# Saccharomyces cerevisiae MRD1, Multiple RNA-binding domain-containing protein 1

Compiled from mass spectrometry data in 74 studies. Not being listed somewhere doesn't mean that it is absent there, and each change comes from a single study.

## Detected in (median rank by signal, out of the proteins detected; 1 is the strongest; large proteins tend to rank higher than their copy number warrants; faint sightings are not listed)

• cultured cells  no. 1200 of 3300 (64 studies, middle half 880 to 1700)

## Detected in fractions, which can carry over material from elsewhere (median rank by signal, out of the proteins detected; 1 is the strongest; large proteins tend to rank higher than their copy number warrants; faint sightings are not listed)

• cultured cells, chromatin  no. 130 of 4300 (2 studies, 44 to 220)
• cultured cells, nucleus  no. 220 of 3400 (1 study)
• cultured cells, crude membranes  no. 340 of 3500 (1 study)
• cultured cells, insoluble fraction  no. 690 of 3000 (2 studies, 630 to 760)
• cultured cells, 78,000 g pellet  no. 680 of 2800 (1 study)
• cultured cells, 24,000 g pellet  no. 910 of 3400 (1 study)
• cultured cells, 1,000 g pellet  no. 1100 of 3900 (1 study)

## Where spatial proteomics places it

• nucleus  yeast cells

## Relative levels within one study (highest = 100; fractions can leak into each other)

• fractions of cultured cells: whole 100, crude membranes 94, carbonate-washed membranes 35, ER membranes, Rtn1 immunoisolation 30
• fractions of cultured cells: 1,000 g pellet 100, 78,000 g pellet 89, 3,000 g pellet 83, 24,000 g pellet 77, down to cytosol 39

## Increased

• two-compartment scale-down system with glucose gradients vs single well-mixed chemostat — glucose-limited chemostat cultures of Saccharomyces cerevisiae CEN.PK113-7D — 1.5× (n=18)
• 30 min recovery vs YPE growth, wild type — Saccharomyces cerevisiae cells — 2× (n=3)
• 2 h recovery vs YPE growth, wild type — Saccharomyces cerevisiae cells — 2.9× (n=3)

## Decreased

• tunicamycin (4 h) vs untreated — wild-type Saccharomyces cerevisiae cells grown in SCD medium — 5.3× (n=4)
• tunicamycin (4 h) vs untreated, in rpn4 deletion cells — wild-type Saccharomyces cerevisiae cells grown in SCD medium — 2.3× (n=4)
• 46 °C for 10 min vs 25 °C — soluble fraction of Saccharomyces cerevisiae cultures — 4.9× (n=3)
• 46 °C for 30 min vs 25 °C — soluble fraction of Saccharomyces cerevisiae cultures — 5.5× (n=3)
• Zeocin vs untreated, in wild-type cells — chromatin fraction of alpha-factor G1-arrested Saccharomyces cerevisiae cells — 1.8× (n=3)
• 37 °C for 60 min vs 25 °C, Hsf1-depleted Msn2/4-deleted cells — Saccharomyces cerevisiae cells — 1.7× (n=3)
• 42 °C for 60 min vs 25 °C, Hsf1-depleted Msn2/4-deleted cells — Saccharomyces cerevisiae cells — 2.9× (n=3)
• Hsf1 depletion with Msn2/Msn4 deletion vs wild type, at 37 °C for 60 min — Saccharomyces cerevisiae cells — 1.7× (n=3)
• Hsf1 depletion with Msn2/Msn4 deletion vs wild type, at 42 °C for 60 min — Saccharomyces cerevisiae cells — 2.5× (n=3)
• 42 °C for 30 min vs 25 °C, Hsf1-depleted Msn2/4-deleted cells — Saccharomyces cerevisiae anchor-away strain cells — 1.5× (n=3)
• 2 h glycerol at 37°C vs glucose, wild type — Saccharomyces cerevisiae BY4741 cells — 1.6× (n=4)
• 8 mM DTT (2 h) vs untreated — whole-cell homogenate of Saccharomyces cerevisiae (strain SSY122) cells grown in SCD medium — 1.9× (n=3)
• 2 ug/ml tunicamycin (3 h) vs untreated — whole-cell homogenate of Saccharomyces cerevisiae (strain SSY122) cells grown in SCD medium — 2.4× (n=3)
• ethanol vs glucose as carbon source, wild type — Saccharomyces cerevisiae cells — 11× (n=4)

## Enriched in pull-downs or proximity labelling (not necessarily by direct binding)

• telomeric DNA bait vs control DNA bait pull-down — pull-downs with DNA baits from soluble protein extracts of wild-type Saccharomyces cerevisiae cells — 4.6× (n=4)
• Pat1-TAP pull-down vs total extract — TAP-tag purifications from Saccharomyces cerevisiae cells vs total protein extract of Saccharomyces cerevisiae cells — 3.5× (n=3)

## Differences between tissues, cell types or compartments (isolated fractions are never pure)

• pellet vs supernatant fraction, unstressed — high-speed sedimentation fractions of cross-linked lysate of Saccharomyces cerevisiae cells expressing Myc-tagged Tpk3 — 3.8× higher (n=3)
• Elo3-isolated ER membranes vs whole cell lysate — Saccharomyces cerevisiae cells expressing Elo3 bait grown in SCD complete medium — 2.3× lower (n=3)
• Rtn1-isolated ER membranes vs whole cell lysate — Saccharomyces cerevisiae cells expressing Rtn1 bait grown in SCD complete medium — 2.3× lower (n=3)

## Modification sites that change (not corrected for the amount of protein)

• S175 phosphorylation (Q06106): rapamycin for 1 h vs untreated, in npr1 deletion cells — Saccharomyces cerevisiae cells grown in synthetic dextrose complete medium — 1.5× lower (n=3)
• S225 phosphorylation (Q06106): nitrogen starvation vs exponential growth, wild type — Saccharomyces cerevisiae wild-type cells grown in synthetic dextrose complete medium — 2.4× lower (n=6)
• S246 phosphorylation (Q06106): rapamycin for 1 h vs untreated, in npr1 deletion cells — Saccharomyces cerevisiae cells grown in synthetic dextrose complete medium — 1.5× lower (n=3)
• S246 phosphorylation (Q06106): nitrogen starvation vs exponential growth, wild type — Saccharomyces cerevisiae wild-type cells grown in synthetic dextrose complete medium — 2.7× lower (n=6)
• S248 phosphorylation (Q06106): rapamycin for 1 h vs untreated, in npr1 deletion cells — Saccharomyces cerevisiae cells grown in synthetic dextrose complete medium — 1.8× lower (n=3)
• S264 phosphorylation (Q06106): 8 days of starvation vs exponential growth, both untreated — Saccharomyces cerevisiae cells grown in SD medium — 1.7× lower (n=3)
• S481 phosphorylation (Q06106): nitrogen starvation vs exponential growth, wild type — Saccharomyces cerevisiae wild-type cells grown in synthetic dextrose complete medium — 1.5× lower (n=6)